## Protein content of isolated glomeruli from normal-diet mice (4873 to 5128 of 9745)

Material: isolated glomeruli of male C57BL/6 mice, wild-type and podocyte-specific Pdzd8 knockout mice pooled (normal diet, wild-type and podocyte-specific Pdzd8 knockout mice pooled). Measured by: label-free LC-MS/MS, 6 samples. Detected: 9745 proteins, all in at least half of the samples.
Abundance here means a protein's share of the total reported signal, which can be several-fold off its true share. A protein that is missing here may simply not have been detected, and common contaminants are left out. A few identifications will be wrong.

gene name	abundance (ppm)	detected in
Kat6a	11	6/6
Arid5b	11	6/6
Notch2	11	6/6
Abt1	11	6/6
Tie1	11	6/6
Pfdn6	11	6/6
Smap2	11	6/6
Trim24	11	6/6
Rbm34	11	6/6
Tmem120a	11	6/6
Aspn	11	6/6
Atm	11	6/6
Ifi203	11	6/6
Nfib	11	6/6
Efnb2	11	6/6
Vav2	11	6/6
Mcm3	11	6/6
Ubxn1	11	6/6
Sf3b5	11	6/6
Camsap3	11	6/6
Traf6	11	6/6
Ppp2r2d	11	6/6
Dgka	11	6/6
Map3k3	11	6/6
Pals2	11	6/6
Umod	11	6/6
Hira	11	6/6
Dffa	11	6/6
Aktip	11	6/6
Rprd1a	11	6/6
Klhdc7a	11	6/6
Etv6	11	6/6
Polr1b	11	6/6
Atpaf1	11	6/6
Dhrs11	11	6/6
Arrdc1	11	6/6
Mapkbp1	11	6/6
Dmgdh	11	6/6
Zyg11b	11	6/6
Csnk1d	11	6/6
Mad2l1	11	6/6
Bsnd	11	6/6
Uck2	11	6/6
Wac	11	6/6
Ext2	11	6/6
Sphk2	11	6/6
Akr1b8	11	6/6
Abi2	11	6/6
Spryd3	11	6/6
Fam3a	11	6/6
Pbld1	10	6/6
Isy1	10	6/6
Jmjd1c	10	6/6
Clns1a	10	6/6
Cant1	10	6/6
Lyplal1	10	6/6
Gpam	10	6/6
Tppp3	10	6/6
Efr3b	10	6/6
Zfpl1	10	6/6
Rrp9	10	6/6
Ugt2a3	10	6/6
Gata3	10	6/6
Tbx3	10	6/6
Suds3	10	6/6
Arrb2	10	6/6
Lgals8	10	6/6
Icmt	10	6/6
Gspt2	10	6/6
Adhfe1	10	6/6
Rnpc3	10	6/6
Cdkal1	10	6/6
Hck	10	6/6
Atp11b	10	6/6
Exosc1	10	6/6
Ints2	10	6/6
Dnase1l1	10	6/6
Polr3c	10	6/6
Pfkfb2	10	6/6
Elmo3	10	6/6
Chd1l	10	6/6
Clcn7	10	6/6
Fars2	10	6/6
Brd3	10	6/6
Usp30	10	6/6
Bacc1	10	6/6
Tspan15	10	6/6
Ca3	10	6/6
Atp1b2	10	6/6
Nup37	10	6/6
Khnyn	10	6/6
Osbpl10	10	6/6
Akap8l	10	6/6
Rap2a	10	6/6
Mkrn2	10	6/6
Phykpl	10	6/6
Carmil1	10	6/6
Arhgap6	10	6/6
Scarf1	10	5/6
Slc12a6	10	6/6
Rcor1	10	6/6
Phf23	10	6/6
Rif1	10	6/6
Armc6	10	6/6
Mettl13	10	6/6
Hdac4	10	6/6
Them4	10	6/6
Alg9	10	6/6
Ints6	10	6/6
Crybg3	10	6/6
Hdac3	10	6/6
Acsm1	10	6/6
Eef2k	10	6/6
Mb21d2	10	6/6
Lrrc41	10	6/6
Stx3	10	6/6
Prkd3	10	6/6
Hemk2	10	6/6
Il1rap	10	6/6
Mrps28	10	6/6
Cdk14	10	6/6
Ube3b	10	6/6
Tsc1	10	6/6
Mysm1	10	6/6
Pip4p2	10	6/6
Bnip3l	10	6/6
Akap11	10	6/6
Sh3tc2	10	6/6
Golph3l	10	6/6
Arhgap44	10	6/6
Sh3pxd2a	10	6/6
Sfswap	10	6/6
Atg2a	10	6/6
Bcl2l1	10	6/6
Phf10	10	6/6
Gpc4	10	6/6
Polr2m	10	6/6
Sumo2	10	6/6
Snx15	10	6/6
Cd40	10	6/6
Sox5	10	6/6
Mdp1	10	6/6
Ubp1	10	6/6
Gmeb2	10	6/6
Cnot7	10	6/6
Dop1a	10	6/6
Hs2st1	9.9	6/6
Otulin	9.9	6/6
Nudt7	9.9	6/6
Dicer1	9.9	6/6
Aven	9.9	6/6
Ccdc51	9.9	6/6
Igf2bp1	9.9	6/6
F2r	9.9	6/6
Dusp23	9.9	6/6
Ppt2	9.9	6/6
Rhpn2	9.9	6/6
Sdcbp	9.9	6/6
Nedd1	9.9	6/6
Apba1	9.9	6/6
Utp15	9.9	6/6
Aifm3	9.9	6/6
Senp1	9.9	6/6
Mbd1	9.9	6/6
Prkcz	9.9	6/6
Rdh11	9.8	6/6
Kpna3	9.8	6/6
Trmt6	9.8	6/6
Serpinc1	9.8	6/6
Rab8b	9.8	6/6
Adar	9.8	6/6
Coq7	9.8	6/6
Rtf2	9.8	6/6
Eps8l1	9.8	6/6
Fnbp4	9.8	6/6
Ythdf1	9.8	6/6
Crtc2	9.8	6/6
Morc3	9.8	6/6
Ggcx	9.8	6/6
P2rx7	9.8	6/6
Bloc1s4	9.8	6/6
Cwf19l2	9.8	6/6
Nudt16	9.8	6/6
Fbxw17	9.8	6/6
Yeats4	9.7	6/6
Q8K039	9.7	6/6
Setd2	9.7	6/6
Bad	9.7	6/6
Calcoco1	9.7	6/6
P03987	9.7	6/6
Ephb1	9.7	6/6
Rchy1	9.7	6/6
Kmt2d	9.7	6/6
Rrs1	9.7	6/6
Mon1a	9.7	6/6
Copz2	9.7	6/6
Apoh	9.7	6/6
Ifi211	9.7	6/6
Gosr2	9.7	6/6
Btf3l4	9.7	6/6
Wdr46	9.6	6/6
Dera	9.6	6/6
Gykl1	9.6	6/6
Txn2	9.6	6/6
Nat8f3	9.6	6/6
Hddc2	9.6	6/6
Lyst	9.6	6/6
Smarcd3	9.6	6/6
Ccser2	9.6	6/6
Mras	9.6	6/6
Usf1	9.6	6/6
C7	9.6	6/6
Cep120	9.6	6/6
Abca5	9.6	6/6
Borcs6	9.6	6/6
Pcmtd2	9.6	6/6
Cep97	9.6	6/6
Gtf2a1	9.6	6/6
Thumpd2	9.6	6/6
Ankrd27	9.6	6/6
Neo1	9.5	6/6
Dnajc5	9.5	6/6
Atad2b	9.5	6/6
Gadd45gip1	9.5	6/6
Cyp4a10	9.5	6/6
Fbxw11	9.5	6/6
Crppa	9.5	6/6
Cpped1	9.5	6/6
Ppan	9.5	6/6
Atg4b	9.5	6/6
Ift172	9.5	6/6
Afg3l1	9.5	6/6
Mrps5	9.5	6/6
Rarres2	9.5	6/6
Gpcpd1	9.5	6/6
Ap4b1	9.5	6/6
Mmgt1	9.5	6/6
Acbd6	9.5	6/6
Thbd	9.5	6/6
Notch1	9.5	6/6
Pf4	9.5	5/6
Flt4	9.5	6/6
Ino80	9.5	6/6
Ppp1r37	9.5	6/6
Oxa1l	9.5	6/6
Ncf2	9.4	6/6
Map3k6	9.4	6/6
Vamp3	9.4	6/6
Abcb8	9.4	6/6
Fggy	9.4	6/6
Ctsl	9.4	6/6
Rint1	9.4	6/6
Mef2d	9.4	6/6
Emg1	9.4	6/6
Hdac10	9.4	6/6
Bcl10	9.4	6/6